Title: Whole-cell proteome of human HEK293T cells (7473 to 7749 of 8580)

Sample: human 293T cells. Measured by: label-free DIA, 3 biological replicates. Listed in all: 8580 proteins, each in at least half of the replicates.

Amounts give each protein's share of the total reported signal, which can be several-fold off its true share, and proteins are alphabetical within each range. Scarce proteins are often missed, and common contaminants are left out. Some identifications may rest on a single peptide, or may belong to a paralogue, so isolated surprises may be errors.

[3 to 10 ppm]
gene_name,accession,description
ABCG2,Q9UNQ0,Broad substrate specificity ATP-binding cassette transporter ABCG2
ABITRAM,Q9NX38,Protein Abitram
ACAD10,Q6JQN1,Acyl-CoA dehydrogenase family member 10
ADAT1,Q9BUB4,tRNA-specific adenosine deaminase 1
ADCY3,O60266,Adenylate cyclase type 3
AFAP1L2,Q8N4X5,Actin filament-associated protein 1-like 2
AGPAT3,Q9NRZ7,1-acyl-sn-glycerol-3-phosphate acyltransferase gamma
AHCYL2,Q96HN2,Adenosylhomocysteinase 3
AHDC1,Q5TGY3,Transcription factor Gibbin
ALDH3A1,P30838,"Aldehyde dehydrogenase, dimeric NADP-preferring"
AMPD3,Q01432,AMP deaminase 3
ANAPC11,Q9NYG5,Anaphase-promoting complex subunit 11
ANKH,Q9HCJ1,Mineralization regulator ANKH
ANTXR1,Q9H6X2,Anthrax toxin receptor 1
ARHGAP15,Q53QZ3,Rho GTPase-activating protein 15
ARHGAP26,Q9UNA1,Rho GTPase-activating protein 26
ARHGAP39,Q9C0H5,Rho GTPase-activating protein 39
ARHGAP44,Q17R89,Rho GTPase-activating protein 44
ARHGEF40,Q8TER5,Rho guanine nucleotide exchange factor 40
ARHGEF6,Q15052,Rho guanine nucleotide exchange factor 6
ARID5B,Q14865,AT-rich interactive domain-containing protein 5B
ARMC5,Q96C12,Armadillo repeat-containing protein 5
ATN1,P54259,Atrophin-1
ATP11B,Q9Y2G3,Phospholipid-transporting ATPase IF
B3GNT2,Q9NY97,"N-acetyllactosaminide beta-1,3-N-acetylglucosaminyltransferase 2"
B4GALT4,O60513,"Beta-1,4-galactosyltransferase 4"
BACH1,O14867,Transcription regulator protein BACH1
BARD1,Q99728,BRCA1-associated RING domain protein 1
BRI3,O95415,Membrane protein BRI3
BTD,P43251,Biotinidase
C11orf97,A0A1B0GVM6,Uncharacterized protein C11orf97
CCDC82,Q8N4S0,Coiled-coil domain-containing protein 82
CCDC88C,Q9P219,Protein Daple
CD38,P28907,ADP-ribosyl cyclase/cyclic ADP-ribose hydrolase 1
CEP112,Q8N8E3,Centrosomal protein of 112 kDa
CEP57,Q86XR8,Centrosomal protein of 57 kDa
CEP57L1,E5RFY4,Centrosomal protein CEP57L1
CEP95,Q96GE4,Centrosomal protein of 95 kDa
CFLAR,O15519,CASP8 and FADD-like apoptosis regulator
CHST12,Q9NRB3,Carbohydrate sulfotransferase 12
CIB1,Q99828,Calcium and integrin-binding protein 1
CINP,Q9BW66,Cyclin-dependent kinase 2-interacting protein
CMTR2,Q8IYT2,Cap-specific mRNA (nucleoside-2'-O-)-methyltransferase 2
CNTN1,Q12860,Contactin-1
CPM,P14384,Carboxypeptidase M
CRYBG1,Q9Y4K1,Beta/gamma crystallin domain-containing protein 1
CRYL1,Q9Y2S2,Lambda-crystallin homolog
CST3,P01034,Cystatin-C
DAB2,P98082,Disabled homolog 2
DERL2,Q9GZP9,Derlin-2
DGKH,Q86XP1,Diacylglycerol kinase eta
DIPK1B,Q5VUD6,Divergent protein kinase domain 1B
EFCAB14,O75071,EF-hand calcium-binding domain-containing protein 14
EGFL7,Q9UHF1,Epidermal growth factor-like protein 7
ENTPD4,Q9Y227,Ectonucleoside triphosphate diphosphohydrolase 4
EPS8L2,Q9H6S3,Epidermal growth factor receptor kinase substrate 8-like protein 2
ESPNL,Q6ZVH7,Espin-like protein
ESRP1,Q6NXG1,Epithelial splicing regulatory protein 1
ESRP2,Q9H6T0,Epithelial splicing regulatory protein 2
EVI5L,Q96CN4,EVI5-like protein
FAM118A,Q9NWS6,Protein FAM118A
FAM161A,Q3B820,Protein FAM161A
FANCG,O15287,Fanconi anemia group G protein
FAS,P25445,Tumor necrosis factor receptor superfamily member 6
FBXL20,Q96IG2,F-box/LRR-repeat protein 20
FBXO46,Q6PJ61,F-box only protein 46
FEM1A,Q9BSK4,Protein fem-1 homolog A
FGD4,F8VWL3,"FYVE, RhoGEF and PH domain-containing protein 4"
FLI1,Q01543,Friend leukemia integration 1 transcription factor
FZR1,Q9UM11,Fizzy-related protein homolog
GAB1,Q13480,GRB2-associated-binding protein 1
GALK2,Q01415,N-acetylgalactosamine kinase
GALNT3,Q14435,Polypeptide N-acetylgalactosaminyltransferase 3
GARRE1,O15063,Granule associated Rac and RHOG effector protein 1
GDAP2,Q9NXN4,Ganglioside-induced differentiation-associated protein 2
GLI3,P10071,Transcriptional activator GLI3
GMIP,Q9P107,GEM-interacting protein
GNAO1,P09471,Guanine nucleotide-binding protein G(o) subunit alpha
GNG2,P59768,Guanine nucleotide-binding protein G(I)/G(S)/G(O) subunit gamma-2
GOLGA1,Q92805,Golgin subfamily A member 1
GPR50,Q13585,Melatonin-related receptor
GTF3A,Q92664,Transcription factor IIIA
HDAC7,Q8WUI4,Histone deacetylase 7
HES1,Q14469,Transcription factor HES-1
HLA-DPB1,P04440,"HLA class II histocompatibility antigen, DP beta 1 chain"
HLA-E,P13747,"HLA class I histocompatibility antigen, alpha chain E"
HOXC10,Q9NYD6,Homeobox protein Hox-C10
HPS5,Q9UPZ3,BLOC-2 complex member HPS5
HSPB8,Q9UJY1,Heat shock protein beta-8
ICE1,Q9Y2F5,Little elongation complex subunit 1
INO80B,Q9C086,INO80 complex subunit B
INTU,Q9ULD6,Protein inturned
ITGB5,P18084,Integrin beta-5
KCNAB2,Q13303,Voltage-gated potassium channel subunit beta-2
KIF13A,Q9H1H9,Kinesin-like protein KIF13A
KLHL21,Q9UJP4,Kelch-like protein 21
KMT2B,Q9UMN6,Histone-lysine N-methyltransferase 2B
KMT5A,Q9NQR1,N-lysine methyltransferase KMT5A
LARP6,Q9BRS8,La-related protein 6
LETMD1,Q6P1Q0,LETM1 domain-containing protein 1
LIAT1,Q6ZQX7,Protein LIAT1
LIN52,Q52LA3,Protein lin-52 homolog
LMBR1,Q8WVP7,Limb region 1 protein homolog
LPIN3,Q9BQK8,Phosphatidate phosphatase LPIN3
LYPD3,O95274,Ly6/PLAUR domain-containing protein 3
MAB21L1,Q13394,Putative nucleotidyltransferase MAB21L1
MADD,Q8WXG6,MAP kinase-activating death domain protein
MAOA,P21397,Amine oxidase [flavin-containing] A
MAPK12,P53778,Mitogen-activated protein kinase 12
MAPK13,O15264,Mitogen-activated protein kinase 13
MBTPS2,O43462,Membrane-bound transcription factor site-2 protease
MCC,P23508,Colorectal mutant cancer protein
MED31,Q9Y3C7,Mediator of RNA polymerase II transcription subunit 31
METTL21A,Q8WXB1,Protein N-lysine methyltransferase METTL21A
MEX3A,A1L020,RNA-binding protein MEX3A
MFSD5,Q6N075,Molybdate-anion transporter
MIS18BP1,Q6P0N0,Mis18-binding protein 1
MKNK2,Q9HBH9,MAP kinase-interacting serine/threonine-protein kinase 2
MSANTD2,Q6P1R3,Myb/SANT-like DNA-binding domain-containing protein 2
MTFR2,Q6P444,Mitochondrial fission regulator 2
MTRF1,O75570,"Peptide chain release factor 1, mitochondrial"
NDNF,Q8TB73,Protein NDNF
NDOR1,Q9UHB4,NADPH-dependent diflavin oxidoreductase 1
NDRG4,Q9ULP0,Protein NDRG4
NDST1,P52848,Bifunctional heparan sulfate N-deacetylase/N-sulfotransferase 1
NEU3,Q9UQ49,Sialidase-3
NFIX,Q14938,Nuclear factor 1 X-type
NOL4L,Q96MY1,Nucleolar protein 4-like
NPTX1,Q15818,Neuronal pentraxin-1
NRGN,Q92686,Neurogranin
NUDT18,Q6ZVK8,8-oxo-dGDP phosphatase NUDT18
OSBPL10,Q9BXB5,Oxysterol-binding protein-related protein 10
PALM2AKAP2,Q9Y2D5,PALM2-AKAP2 fusion protein
PALM3,A6NDB9,Paralemmin-3
PCDH1,Q08174,Protocadherin-1
PECR,Q9BY49,Peroxisomal trans-2-enoyl-CoA reductase
PHF20L1,A0A0A0MQS0,PHD finger protein 20-like protein 1
PIGW,Q7Z7B1,Glucosaminyl-phosphatidylinositol-acyltransferase PIGW
PIK3R3,Q92569,Phosphatidylinositol 3-kinase regulatory subunit gamma
PIM2,Q9P1W9,Serine/threonine-protein kinase pim-2
PITPNC1,Q9UKF7,Cytoplasmic phosphatidylinositol transfer protein 1
PLEKHA7,Q6IQ23,Pleckstrin homology domain-containing family A member 7
PLEKHJ1,Q9NW61,Pleckstrin homology domain-containing family J member 1
PLIN2,Q99541,Perilipin-2
PNMA2,Q9UL42,Paraneoplastic antigen Ma2
PNPLA6,Q8IY17,Patatin-like phospholipase domain-containing protein 6
POMT2,Q9UKY4,Protein O-mannosyl-transferase 2
POT1,Q9NUX5,Protection of telomeres protein 1
PPP1R13L,Q8WUF5,RelA-associated inhibitor
PPP1R15B,Q5SWA1,Protein phosphatase 1 regulatory subunit 15B
PPP2R3A,Q06190,Serine/threonine-protein phosphatase 2A regulatory subunit B'' subunit alpha
PPRC1,Q5VV67,Peroxisome proliferator-activated receptor gamma coactivator-related protein 1
PRADC1,Q9BSG0,Protease-associated domain-containing protein 1
PRIMPOL,Q96LW4,DNA-directed primase/polymerase protein
PRKAG3,B4DUK8,5'-AMP-activated protein kinase subunit gamma-3
PTP4A1,Q93096,Protein tyrosine phosphatase type IVA 1
PTPN3,P26045,Tyrosine-protein phosphatase non-receptor type 3
PTPRU,Q92729,Receptor-type tyrosine-protein phosphatase U
PTPRZ1,P23471,Receptor-type tyrosine-protein phosphatase zeta
RAB28,P51157,Ras-related protein Rab-28
RAB3C,Q96E17,Ras-related protein Rab-3C
RBKS,Q9H477,Ribokinase
RERE,Q9P2R6,Arginine-glutamic acid dipeptide repeats protein
RLF,Q13129,Zinc finger protein Rlf
RNF169,Q8NCN4,E3 ubiquitin-protein ligase RNF169
RNFT1,Q5M7Z0,E3 ubiquitin-protein ligase RNFT1
RSPRY1,Q96DX4,RING finger and SPRY domain-containing protein 1
RUBCN,Q92622,Run domain Beclin-1-interacting and cysteine-rich domain-containing protein
SCAND1,P57086,SCAN domain-containing protein 1
SCAP,Q12770,Sterol regulatory element-binding protein cleavage-activating protein
SCMH1,Q96GD3,Polycomb protein SCMH1
SDC1,P18827,Syndecan-1
SEC14L1,Q92503,SEC14-like protein 1
SENP5,Q96HI0,Sentrin-specific protease 5
SEPTIN10,Q9P0V9,Septin-10
SESN1,Q9Y6P5,Sestrin-1
SH3RF1,Q7Z6J0,E3 ubiquitin-protein ligase SH3RF1
SIGIRR,Q6IA17,Single Ig IL-1-related receptor
SIMC1,Q8NDZ2,SUMO-interacting motif-containing protein 1
SIPA1L3,O60292,Signal-induced proliferation-associated 1-like protein 3
SIX1,Q15475,Homeobox protein SIX1
SLC20A2,Q08357,Sodium-dependent phosphate transporter 2
SLC25A51,Q9H1U9,Mitochondrial nicotinamide adenine dinucleotide transporter SLC25A51
SLC41A3,Q96GZ6,Solute carrier family 41 member 3
SLC4A4,Q9Y6R1,Electrogenic sodium bicarbonate cotransporter 1
SLC5A3,P53794,Sodium/myo-inositol cotransporter
SNAPC1,Q16533,snRNA-activating protein complex subunit 1
SNAPC2,Q13487,snRNA-activating protein complex subunit 2
SNRNP35,Q16560,U11/U12 small nuclear ribonucleoprotein 35 kDa protein
SNX14,Q9Y5W7,Sorting nexin-14
SOX9/SOX10/SOX8,P48436,Transcription factor SOX-9
SRGAP1,Q7Z6B7,SLIT-ROBO Rho GTPase-activating protein 1
SS18L1,O75177,Calcium-responsive transactivator
SSBP4,Q9BWG4,Single-stranded DNA-binding protein 4
STAMBPL1,Q96FJ0,AMSH-like protease
STAT6,P42226,Signal transducer and activator of transcription 6
TAPT1,Q6NXT6,Transmembrane anterior posterior transformation protein 1 homolog
TBC1D16,Q8TBP0,TBC1 domain family member 16
TBC1D31,Q96DN5,TBC1 domain family member 31
TGFB1I1,O43294,Transforming growth factor beta-1-induced transcript 1 protein
TGFBI,Q15582,Transforming growth factor-beta-induced protein ig-h3
TIFA,Q96CG3,TRAF-interacting protein with FHA domain-containing protein A
TNC,P24821,Tenascin
TNS3,Q68CZ2,Tensin-3
TPD52L1,Q16890,Tumor protein D53
TRAF3IP3,Q9Y228,TRAF3-interacting JNK-activating modulator
TRIM3,O75382,Tripartite motif-containing protein 3
TRMT2B,Q96GJ1,tRNA (uracil-5-)-methyltransferase homolog B
TROAP,Q12815,Tastin
TTC14,Q96N46,Tetratricopeptide repeat protein 14
TTC31,Q49AM3,Tetratricopeptide repeat protein 31
TXNL4B,Q9NX01,Thioredoxin-like protein 4B
UBASH3A,P57075,Ubiquitin-associated and SH3 domain-containing protein A
UBR3,Q6ZT12,E3 ubiquitin-protein ligase UBR3
ULBP2,Q9BZM5,UL16-binding protein 2
UNC5B,Q8IZJ1,Netrin receptor UNC5B
VAV1,P15498,Proto-oncogene vav
WNK3,Q9BYP7,Serine/threonine-protein kinase WNK3
ZDHHC20,Q5W0Z9,Palmitoyltransferase ZDHHC20
ZFYVE9,O95405,Zinc finger FYVE domain-containing protein 9
ZMAT3,Q9HA38,Zinc finger matrin-type protein 3
ZMIZ2,Q8NF64,Zinc finger MIZ domain-containing protein 2
ZMYM1,Q5SVZ6,Zinc finger MYM-type protein 1
ZNF131,P52739,Zinc finger protein 131
ZNF189,O75820,Zinc finger protein 189
ZNF217,O75362,Zinc finger protein 217

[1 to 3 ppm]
symbol,accession,description
ADA2,Q9NZK5,Adenosine deaminase 2
ADAMTS13,Q76LX8,A disintegrin and metalloproteinase with thrombospondin motifs 13
AMOTL1,Q8IY63,Angiomotin-like protein 1
ANO1,Q5XXA6,Anoctamin-1
ATP9A,O75110,Probable phospholipid-transporting ATPase IIA
BIRC2,Q13490,Baculoviral IAP repeat-containing protein 2
BST2,Q10589,Bone marrow stromal antigen 2
CBFA2T2,O43439,Protein CBFA2T2
CD3E,P07766,T-cell surface glycoprotein CD3 epsilon chain
CEP295,Q9C0D2,Centrosomal protein of 295 kDa
CLIP2,Q9UDT6,CAP-Gly domain-containing linker protein 2
CRTC3,Q6UUV7,CREB-regulated transcription coactivator 3
CTSV,O60911,Cathepsin L2
CTSZ,Q9UBR2,Cathepsin Z
DCBLD2,Q96PD2,"Discoidin, CUB and LCCL domain-containing protein 2"
DNHD1,Q96M86,Dynein heavy chain domain-containing protein 1
FBXW2,Q9UKT8,F-box/WD repeat-containing protein 2
FZD3,Q9NPG1,Frizzled-3
GPAT3,Q53EU6,Glycerol-3-phosphate acyltransferase 3
GPN2,Q9H9Y4,GPN-loop GTPase 2
HAPSTR1,Q14CZ0,HUWE1-associated protein modifying stress responses 1
HASPIN,Q8TF76,Serine/threonine-protein kinase haspin
IFRD1,O00458,Interferon-related developmental regulator 1
INPP5F,Q9Y2H2,Phosphatidylinositide phosphatase SAC2
IPPK,Q9H8X2,Inositol-pentakisphosphate 2-kinase
JARID2,Q92833,Protein Jumonji
LHPP,Q9H008,Phospholysine phosphohistidine inorganic pyrophosphate phosphatase
MPHOSPH9,Q99550,M-phase phosphoprotein 9
NBR1,Q14596,Next to BRCA1 gene 1 protein
NTAN1,Q96AB6,Protein N-terminal asparagine amidohydrolase
ORC1,Q13415,Origin recognition complex subunit 1
PAFAH2,Q99487,"Platelet-activating factor acetylhydrolase 2, cytoplasmic"
PEX10,O60683,Peroxisome biogenesis factor 10
PKIA,P61925,cAMP-dependent protein kinase inhibitor alpha
PRRT4,C9JH25,Proline-rich transmembrane protein 4
RAB22A,Q9UL26,Ras-related protein Rab-22A
RASSF2,P50749,Ras association domain-containing protein 2
SESN3,P58005,Sestrin-3
SIRPA,P78324,Tyrosine-protein phosphatase non-receptor type substrate 1
SMPD2,O60906,Sphingomyelin phosphodiesterase 2
SREBF2,Q12772,Sterol regulatory element-binding protein 2
SZT2,Q5T011,KICSTOR complex protein SZT2
TEAD3,Q99594,Transcriptional enhancer factor TEF-5
TMEM94,Q12767,Transmembrane protein 94
TRIM62,Q9BVG3,E3 ubiquitin-protein ligase TRIM62
TSPAN14,Q8NG11,Tetraspanin-14
TTC17,Q96AE7,Tetratricopeptide repeat protein 17
USP53,Q70EK8,Ubiquitin carboxyl-terminal hydrolase 53
VASN,Q6EMK4,Vasorin
WASF3,Q9UPY6,Actin-binding protein WASF3
ZNF200,P98182,Zinc finger protein 200